== parB, Probable chromosome partitioning protein ParB, Bordetella pertussis [Q7W0S6] ==

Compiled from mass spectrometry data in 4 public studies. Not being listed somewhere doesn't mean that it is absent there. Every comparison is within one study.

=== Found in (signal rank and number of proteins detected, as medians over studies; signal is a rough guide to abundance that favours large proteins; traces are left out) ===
cultured cells  rank 400 of 1500 (4 studies, 270 to 930)

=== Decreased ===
hfq deletion vs wild type, both in iron-replete medium [Bordetella pertussis Tohama I cultured in Steiner-Scholte medium]: 1.9× (n=4)
hfq deletion vs wild type, both in iron-depleted medium [Bordetella pertussis Tohama I cultured in Steiner-Scholte medium]: 1.9× (n=4)